**LOC100806389 – Uncharacterized protein, Glycine max [I1KZI4]**

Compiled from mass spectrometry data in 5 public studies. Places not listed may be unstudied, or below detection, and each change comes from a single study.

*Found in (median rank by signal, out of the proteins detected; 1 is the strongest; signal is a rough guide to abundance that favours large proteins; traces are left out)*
leaf; #1100 of 4500 (2 studies, 890 to 1300)
seed; #2200 of 3500 (1 study)
root; #2800 of 5500 (1 study)
alternative protein food; #2900 of 4300 (1 study)